**Protein changes in mouse embryonic stem cells after 48 hours of epiblast-like cell induction [1-259 of 1557]**

Mouse E14TG2a embryonic stem cells were taken out of naive pluripotency conditions and induced toward epiblast-like cells for 48 hours, then compared with cells at the start. Epiblast-like cells resemble the early post-implantation epiblast and are competent to form germ cells and somatic lineages.

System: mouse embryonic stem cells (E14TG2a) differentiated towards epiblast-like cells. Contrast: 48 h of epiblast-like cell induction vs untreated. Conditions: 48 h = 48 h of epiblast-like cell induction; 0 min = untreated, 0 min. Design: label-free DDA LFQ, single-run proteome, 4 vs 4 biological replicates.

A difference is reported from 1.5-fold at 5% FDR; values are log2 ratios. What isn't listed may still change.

Of 6800 proteins tested, 658 were higher and 899 lower in “48 h” than in “0 min”.

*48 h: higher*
Gene	Accession	Protein name	Log2 fold change	Replicates agreeing
Dnmt3a	O88508	DNA (cytosine-5)-methyltransferase 3A	+11.4	4/4
Flnc	Q8VHX6	Filamin-C	+9.8	4/4
Sall2	Q9QX96	Sal-like protein 2	+8.7	4/4
Emb	P21995	Embigin	+8.6	4/4
Dnmt3b	Q3KR45	DNA (cytosine-5)-methyltransferase 3B	+8.5	4/4
Dnmt3l	Q9CWR8	DNA (cytosine-5)-methyltransferase 3-like	+7.3	4/4
Grb7	Q03160	Growth factor receptor-bound protein 7	+6.1	4/4
Soat1	Q61263	Sterol O-acyltransferase 1	+6.1	4/4
Lrp2	A2ARV4	Low-density lipoprotein receptor-related protein 2	+5.9	4/4
Bcar1	Q61140	Breast cancer anti-estrogen resistance protein 1	+5.7	4/4
Pcdh1	F7BJK1	Protocadherin 1	+5.4	4/4
Cgn	P59242	Cingulin	+5.4	4/4
Bst2	Q8R2Q8	Bone marrow stromal antigen 2	+5.3	4/4
Pea15	Q62048	Astrocytic phosphoprotein PEA-15	+5.2	4/4
Tpgs1	Q99MS8	Tubulin polyglutamylase complex subunit 1	+4.9	2/2
Ina	P46660	Alpha-internexin	+4.6	4/4
Gstt2	Q61133	Glutathione S-transferase theta-2	+4.6	4/4
Cemip2	Q5FWI3	Cell surface hyaluronidase	+4.5	4/4
Optn	Q8K3K8	Optineurin	+4.5	4/4
Ca4	Q64444	Carbonic anhydrase 4	+4.4	4/4
Erap1	Q9EQH2	Endoplasmic reticulum aminopeptidase 1	+4.3	4/4
Fkbp10	Q61576	Peptidyl-prolyl cis-trans isomerase FKBP10	+4.3	4/4
Tpm2	P58774	Tropomyosin beta chain	+4.0	4/4
Arhgdib	Q61599	Rho GDP-dissociation inhibitor 2	+4.0	4/4
Zyx	Q62523	Zyxin	+4.0	4/4
Lamb1	P02469	Laminin subunit beta-1	+3.8	4/4
Crabp2	P22935	Cellular retinoic acid-binding protein 2	+3.8	4/4
Slc16a3	P57787	Monocarboxylate transporter 4	+3.7	4/4
Ifrd1	P19182	Interferon-related developmental regulator 1	+3.7	4/4
Trio	Q0KL02	Triple functional domain protein	+3.7	4/4
Ap1m2	Q9WVP1	AP-1 complex subunit mu-2	+3.6	4/4
Rps6ka6	Q7TPS0	Ribosomal protein S6 kinase alpha-6	+3.6	4/4
Rhox5	P52651	Homeobox protein Rhox5	+3.6	4/4
Epcam	Q99JW5	Epithelial cell adhesion molecule	+3.5	4/4
Dbn1	Q9QXS6	Drebrin	+3.5	4/4
Vrtn	Q3SYK4	Vertnin	+3.4	4/4
Anxa2	P07356	Annexin A2	+3.3	4/4
Enox1	Q8BHR2	Ecto-NOX disulfide-thiol exchanger 1	+3.2	4/4
Pdlim7	Q3TJD7	PDZ and LIM domain protein 7	+3.1	4/4
Cyria	Q8BHZ0	CYFIP-related Rac1 interactor A	+3.1	4/4
Irgm1	Q60766	Immunity-related GTPase family M protein 1	+3.1	4/4
Lama5	Q61001	Laminin subunit alpha-5	+3.0	4/4
Col18a1	P39061	Collagen alpha-1(XVIII) chain	+2.9	4/4
Tasor2	Q5DTT3	Protein TASOR 2	+2.9	4/4
H2-K1	P01901	H-2 class I histocompatibility antigen, K-B alpha chain	+2.9	4/4
Fgf4	P11403	Fibroblast growth factor 4	+2.8	4/4
Plekha1	Q8BUL6	Pleckstrin homology domain-containing family A member 1	+2.8	4/4
Lefty1	Q64280	Left-right determination factor 1	+2.8	4/4
Rarg	P18911	Retinoic acid receptor gamma	+2.8	4/4
Crmp1	Q6P1J1	Dihydropyrimidinase-related protein 1	+2.7	4/4
Itga3	Q62470	Integrin alpha-3	+2.6	4/4
Peg3	Q3URU2	Paternally-expressed gene 3 protein	+2.6	4/4
Utf1	Q6J1H4	Undifferentiated embryonic cell transcription factor 1	+2.6	4/4
Tdrd12	Q9CWU0	Putative ATP-dependent RNA helicase TDRD12	+2.6	4/4
Fat1	F2Z4A3	FAT atypical cadherin 1	+2.6	4/4
Pcbp4	P57724	Poly(rC)-binding protein 4	+2.6	4/4
Sestd1	Q80UK0	SEC14 domain and spectrin repeat-containing protein 1	+2.5	4/4
Lin28a	Q8K3Y3	Protein lin-28 homolog A	+2.4	4/4
Tceal8	Q9CZY2	Transcription elongation factor A protein-like 8	+2.4	3/3
Nt5dc2	Q91X76	5'-nucleotidase domain containing 2	+2.3	4/4
Actbl2	Q8BFZ3	Beta-actin-like protein 2	+2.3	4/4
Pkp2	Q9CQ73	Plakophilin-2	+2.2	4/4
Bend3	Q6PAL0	BEN domain-containing protein 3	+2.2	4/4
Myo5a	Q99104	Unconventional myosin-Va	+2.2	4/4
Zic3	Q62521	Zinc finger protein ZIC 3	+2.2	4/4
Rhpn2	Q8BWR8	Rhophilin-2	+2.2	4/4
Smpdl3b	P58242	Acid sphingomyelinase-like phosphodiesterase 3b	+2.2	4/4
Bin1	O08539	Myc box-dependent-interacting protein 1	+2.2	4/4
Ca2	P00920	Carbonic anhydrase 2	+2.2	4/4
Fzd7	Q61090	Frizzled-7	+2.1	4/4
Znrd2	P56873	Protein ZNRD2	+2.1	4/4
Qser1	A0A338P6K9	Glutamine and serine-rich protein 1	+2.1	4/4
Lsr	Q99KG5	Lipolysis-stimulated lipoprotein receptor	+2.1	4/4
Zic2	Q62520	Zinc finger protein ZIC 2	+2.1	4/4
Rex1bd	Q9CYZ6	Required for excision 1-B domain-containing protein	+2.1	4/4
Snap47	Q8R570	Synaptosomal-associated protein 47	+2.1	4/4
Zfp36l2	P23949	mRNA decay activator protein ZFP36L2	+2.0	4/4
Pphln1	Q8K2H1	Periphilin-1	+2.0	4/4
Noct	O35710	Nocturnin	+2.0	4/4
Calcoco1	Q8CGU1	Calcium-binding and coiled-coil domain-containing protein 1	+2.0	4/4
Dip2b	Q3UH60	Disco-interacting protein 2 homolog B	+2.0	4/4
Nodal	P43021	Nodal	+2.0	4/4
Esrp1	Q3US41	Epithelial splicing regulatory protein 1	+2.0	4/4
H1-6	Q07133	Histone H1t	+2.0	4/4
Ptprf	A2A8L5	Receptor-type tyrosine-protein phosphatase F	+1.9	4/4
Fabp5	Q05816	Fatty acid-binding protein 5	+1.9	4/4

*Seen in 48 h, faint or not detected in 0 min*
Gene	Accession	Name	Replicates detected
Grhl2	Q8K5C0	Grainyhead-like protein 2 homolog	4/4
Psmb10	O35955	Proteasome subunit beta type-10	4/4
Ern1	Q9EQY0	Serine/threonine-protein kinase/endoribonuclease IRE1	4/4
Gja1	P23242	Gap junction alpha-1 protein	4/4
Otx2	P80206	Homeobox protein OTX2	4/4
Cthrc1	Q9D1D6	Collagen triple helix repeat-containing protein 1	4/4
Mmp25	Q3U435	Matrix metalloproteinase-25	4/4
Nlrp4c	Q3TKR3	NACHT, LRR and PYD domains-containing protein 4C	4/4
Wdr19	Q3UGF1	WD repeat-containing protein 19	4/4
Slc7a7	Q9Z1K8	Y+L amino acid transporter 1	4/4
Pdpn	Q62011	Podoplanin	4/4
Peg10	Q7TN75	Retrotransposon-derived protein PEG10	4/4
Foxp1	P58462	Forkhead box protein P1	4/4
Ca3	P16015	Carbonic anhydrase 3	4/4
Atf4	Q06507	Cyclic AMP-dependent transcription factor ATF-4	4/4
Kcnk1	O08581	Potassium channel subfamily K member 1	4/4
Ptpn3	A2ALK8	Tyrosine-protein phosphatase non-receptor type 3	4/4
Slc39a14	Q75N73	Metal cation symporter ZIP14	4/4
Thy1	P01831	Thy-1 membrane glycoprotein	4/4
Gng3	P63216	Guanine nucleotide-binding protein G(I)/G(S)/G(O) subunit gamma-3	4/4
Spry4	Q9WTP2	Protein sprouty homolog 4	4/4
Ttc21b	Q0HA38	Tetratricopeptide repeat protein 21B	4/4
Agpat4	Q8K4X7	1-acyl-sn-glycerol-3-phosphate acyltransferase delta	4/4
Galnt3	P70419	Polypeptide N-acetylgalactosaminyltransferase 3	4/4
Foxi3	D3Z120	Forkhead box protein I3	4/4
Stk39	Q9Z1W9	STE20/SPS1-related proline-alanine-rich protein kinase	4/4
Flywch2	Q9CQE9	FLYWCH family member 2	4/4
Q3TEI4	Q3TEI4	Uncharacterized protein C15orf39 homolog	4/4
Shroom4	Q1W617	Protein Shroom4	4/4
Enc1	O35709	Ectoderm-neural cortex protein 1	4/4
Ddx4	Q61496	ATP-dependent RNA helicase DDX4	4/4
Sema4c	Q64151	Semaphorin-4C	4/4
Dnajb5	O89114	DnaJ homolog subfamily B member 5	4/4
Sort1	Q6PHU5	Sortilin	4/4
Slc1a3	P56564	Excitatory amino acid transporter 1	4/4
Map3k3	Q61084	Mitogen-activated protein kinase kinase kinase 3	4/4
Arl4c	P61208	ADP-ribosylation factor-like protein 4C	4/4
Asnsd1	Q8BFS9	Asparagine synthetase domain-containing protein 1	4/4

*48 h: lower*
Gene name	Accession	Protein name	Log2 fold change	Replicates agreeing
Kit	P05532	Mast/stem cell growth factor receptor Kit	-7.5	4/4
Tdrp	Q8C5P7	Testis development-related protein	-5.8	3/3
Dmgdh	Q9DBT9	Dimethylglycine dehydrogenase, mitochondrial	-5.5	4/4
Esrrb	Q61539	Steroid hormone receptor ERR2	-5.2	4/4
Bhmt	O35490	Betaine--homocysteine S-methyltransferase 1	-5.1	4/4
Rab11fip5	Q8R361	Rab11 family-interacting protein 5	-4.8	3/3
Tfcp2l1	Q3UNW5	Transcription factor CP2-like protein 1	-4.8	2/2
Zc3hav1	Q3UPF5	Zinc finger CCCH-type antiviral protein 1	-4.2	2/2
Fbxo15	Q9QZN0	F-box only protein 15	-4.2	4/4
Serpinb1a	Q9D154	Leukocyte elastase inhibitor A	-4.1	3/3
Glb1	P23780	Beta-galactosidase	-4.1	4/4
Nr0b1	Q61066	Nuclear receptor subfamily 0 group B member 1	-4.1	2/2
Serpinb6c	W4VSP4	Serine (or cysteine) peptidase inhibitor, clade B, member 6c	-4.0	2/2
Ckmt1	P30275	Creatine kinase U-type, mitochondrial	-3.9	4/4
Slc2a3	P32037	Solute carrier family 2, facilitated glucose transporter member 3	-3.9	4/4
Acox3	Q9EPL9	Peroxisomal acyl-coenzyme A oxidase 3	-3.9	4/4
S100a13	P97352	Protein S100-A13	-3.8	4/4
Dnajc6	Q80TZ3	Auxilin	-3.8	3/3
Sh3bp1	P55194	SH3 domain-binding protein 1	-3.7	4/4
Klf5	Q9Z0Z7	Krueppel-like factor 5	-3.6	2/2
Aldh1l1	Q8R0Y6	Cytosolic 10-formyltetrahydrofolate dehydrogenase	-3.6	4/4
Tcl1a	P56280	T-cell leukemia/lymphoma protein 1A	-3.6	2/2
Acss1	Q99NB1	Acetyl-coenzyme A synthetase 2-like, mitochondrial	-3.5	4/4
Apobec2	Q9WV35	C->U-editing enzyme APOBEC-2	-3.5	4/4
Ly75	Q60767	Lymphocyte antigen 75	-3.5	4/4
Cobl	Q5NBX1	Protein cordon-bleu	-3.4	4/4
Ehhadh	Q9DBM2	Peroxisomal bifunctional enzyme	-3.4	4/4
Pramel30	L7MU96	PRAME like 30	-3.4	4/4
Cpt1a	P97742	Carnitine O-palmitoyltransferase 1, liver isoform	-3.3	4/4
Elmo2	Q8BHL5	Engulfment and cell motility protein 2	-3.3	4/4
Smtnl2	Q8CI12	Smoothelin-like protein 2	-3.3	4/4
Xaf1	Q5NBU8	XIAP-associated factor 1	-3.2	3/3
Myo6	Q64331	Unconventional myosin-VI	-3.2	4/4
Capn5	O08688	Calpain-5	-3.2	2/2
Icam1	P13597	Intercellular adhesion molecule 1	-3.2	4/4
Tet2	Q4JK59	Methylcytosine dioxygenase TET2	-3.2	4/4
Fabp3	P11404	Fatty acid-binding protein, heart	-3.1	4/4
Fbxo6	Q9QZN4	F-box only protein 6	-3.1	4/4
Gaa	P70699	Lysosomal alpha-glucosidase	-3.1	4/4
Sh3gl2	Q62420	Endophilin-A1	-3.0	4/4
Capn1	O35350	Calpain-1 catalytic subunit	-3.0	4/4
Zbtb44	Q8R0A2	Zinc finger and BTB domain-containing protein 44	-3.0	3/3
Dsg2	O55111	Desmoglein-2	-2.9	3/3
Mfge8	P21956	Lactadherin	-2.9	4/4
Pakap	O54931	PALM2-AKAP2 fusion protein	-2.9	3/3
Galnt2	Q6PB93	Polypeptide N-acetylgalactosaminyltransferase 2	-2.8	4/4
Dazl	Q64368	Deleted in azoospermia-like	-2.8	4/4
Nid1	P10493	Nidogen-1	-2.8	2/2
Ulk1	Q6PB82	Serine/threonine-protein kinase	-2.8	4/4
Renbp	P82343	N-acylglucosamine 2-epimerase	-2.8	4/4
Ncam1	P13595	Neural cell adhesion molecule 1	-2.7	2/2
Macroh2a1	Q9QZQ8	Core histone macro-H2A.1	-2.7	4/4
Gla	P51569	Alpha-galactosidase A	-2.7	3/3
Gna13	P27601	Guanine nucleotide-binding protein subunit alpha-13	-2.7	4/4
Stat1	P42225	Signal transducer and activator of transcription 1	-2.7	3/3
Rreb1	Q3UH06	Ras-responsive element-binding protein 1	-2.6	4/4
Itpka	Q8R071	Inositol-trisphosphate 3-kinase A	-2.6	2/2
Mme	Q61391	Neprilysin	-2.6	4/4
Mtarc2	Q922Q1	Mitochondrial amidoxime reducing component 2	-2.6	4/4
Stat3	P42227	Signal transducer and activator of transcription 3	-2.6	4/4
Npc2	Q9Z0J0	NPC intracellular cholesterol transporter 2	-2.6	4/4
Chmp4c	Q9D7F7	Charged multivesicular body protein 4c	-2.6	2/2
Cdyl2	Q9D5D8	Chromodomain Y-like protein 2	-2.5	4/4
Hsd17b14	E9Q3D4	L-fucose dehydrogenase	-2.5	3/3
Fblim1	Q71FD7	Filamin-binding LIM protein 1	-2.5	4/4
Dpp7	Q9ET22	Dipeptidyl peptidase 2	-2.5	4/4
Ckb	Q04447	Creatine kinase B-type	-2.5	4/4
Yes1	Q04736	Tyrosine-protein kinase Yes	-2.5	4/4
Galnt1	O08912	Polypeptide N-acetylgalactosaminyltransferase 1	-2.5	4/4
Epb41l1	A2AUK5	Erythrocyte membrane protein band 4.1 like 1	-2.5	4/4
Terf2	O35144	Telomeric repeat-binding factor 2	-2.5	2/2
Nagk	Q9QZ08	N-acetyl-D-glucosamine kinase	-2.5	4/4
Uap1l1	Q3TW96	UDP-N-acetylhexosamine pyrophosphorylase-like protein 1	-2.5	4/4
Ctsa	P16675	Lysosomal protective protein	-2.4	4/4
Myo18a	Q9JMH9	Unconventional myosin-XVIIIa	-2.4	4/4
Fbp2	P70695	Fructose-1,6-bisphosphatase isozyme 2	-2.4	4/4
Eif1ad15	J3QNT6	Eukaryotic translation initiation factor 4C	-2.3	4/4
Traf3ip3	Q8C0G2	TRAF3-interacting JNK-activating modulator	-2.3	2/2
Map2k6	P70236	Dual specificity mitogen-activated protein kinase kinase 6	-2.3	4/4
Ca13	Q9D6N1	Carbonic anhydrase 13	-2.3	4/4
Iqgap2	Q3UQ44	Ras GTPase-activating-like protein IQGAP2	-2.3	4/4
Cyp4f16	Q99N17	Cytochrome P450 CYP4F16	-2.3	4/4
Hk1	P17710	Hexokinase-1	-2.3	4/4
Eng	Q63961	Endoglin	-2.3	4/4
Mavs	Q8VCF0	Mitochondrial antiviral-signaling protein	-2.2	4/4
Sorl1	O88307	Sortilin-related receptor	-2.2	4/4
Ephx1	Q9D379	Epoxide hydrolase 1	-2.2	4/4

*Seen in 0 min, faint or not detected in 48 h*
Symbol	Protein id	Name	Replicates detected
Adgre5	Q9Z0M6	Adhesion G protein-coupled receptor E5	4/4
Tbx3	P70324	T-box transcription factor TBX3	4/4
Baz2b	A2AUY4	Bromodomain adjacent to zinc finger domain protein 2B	4/4
Arid5b	Q8BM75	AT-rich interactive domain-containing protein 5B	4/4
Jam2	Q9JI59	Junctional adhesion molecule B	4/4
Epha4	Q03137	Ephrin type-A receptor 4	4/4
Mdm4	Q3UTC9	Protein Mdm4	4/4
Znf296	E9Q6W4	Zinc finger protein 296	4/4
Klf4	Q60793	Krueppel-like factor 4	4/4
Pros1	Q08761	Vitamin K-dependent protein S	4/4
Aqp3	Q8R2N1	Aquaporin-3	4/4
Ggcx	Q9QYC7	Vitamin K-dependent gamma-carboxylase	4/4
Cib1	Q9Z0F4	Calcium and integrin-binding protein 1	4/4
Epb41l3	Q9WV92	Band 4.1-like protein 3	4/4
Znf710	Q3U288	Zinc finger protein 710	4/4
Dlgap3	Q6PFD5	Disks large-associated protein 3	4/4
Acp5	Q05117	Tartrate-resistant acid phosphatase type 5	4/4
Tex264	E9Q137	Testis-expressed protein 264 homolog	4/4
Cdkn1b	P46414	Cyclin-dependent kinase inhibitor 1B	4/4
Jak3	Q62137	Tyrosine-protein kinase JAK3	4/4
Nr5a2	P45448	Nuclear receptor subfamily 5 group A member 2	4/4
Tmod2	Q9JKK7	Tropomodulin-2	4/4
Kctd6	Q8BNL5	BTB/POZ domain-containing protein KCTD6	4/4
Brpf3	B2KF05	Bromodomain and PHD finger-containing protein 3	4/4
Mymx	Q2Q5T5	Protein myomixer	4/4
Syngr1	O55100	Synaptogyrin-1	4/4
Slc30a2	Q2HJ10	Proton-coupled zinc antiporter SLC30A2	4/4
Khdc3	Q9CWU5	KH domain-containing protein 3	4/4
Fstl1	Q62356	Follistatin-related protein 1	4/4
Hes1	P35428	Transcription factor HES-1	4/4
Pnkd	Q69ZP3	Probable thioesterase PNKD	4/4
Znf263	Q8CF60	Zinc finger protein 263	4/4
Cd47	Q61735	Leukocyte surface antigen CD47	4/4
Smarcd3	Q6P9Z1	SWI/SNF-related matrix-associated actin-dependent regulator of chromatin subfamily D member 3	4/4
Znf704	Q9ERQ3	Zinc finger protein 704	4/4
Uros	P51163	Uroporphyrinogen-III synthase	4/4
Cd68	P31996	Macrosialin	4/4
Csnk1e	Q9JMK2	Casein kinase I isoform epsilon	4/4
Zbtb1	Q91VL9	Zinc finger and BTB domain-containing protein 1	4/4
Itprid2	Q922B9	Protein ITPRID2	4/4
St8sia6	Q8K4T1	Alpha-2,8-sialyltransferase 8F	4/4
Abcd1	P48410	ATP-binding cassette sub-family D member 1	4/4
Nudt17	Q9CWD3	m7GpppN-mRNA hydrolase NUDT17	4/4
Zcchc17	Q9ESX4	Zinc finger CCHC domain-containing protein 17	4/4
Bcl3	Q9Z2F6	B-cell lymphoma 3 protein homolog	4/4
C9orf72	Q6DFW0	Guanine nucleotide exchange factor C9orf72 homolog	4/4
Ildr1	Q8CBR1	Immunoglobulin-like domain-containing receptor 1	4/4
Cenpl	Q3U3S3	Centromere protein L	4/4

Klf4, Tbx3 and Nr0b1 fall below detection or drop strongly, along with Esrrb and Tfcp2l1, whereas Otx2, Dnmt3a/b/l and Sall2 rise, a textbook signature of exit from naive pluripotency. Enzymes of fatty-acid oxidation and one-carbon metabolism (Cpt1a, Ehhadh, Acox3, Dmgdh, Bhmt) decline, consistent with the metabolic shift that accompanies priming.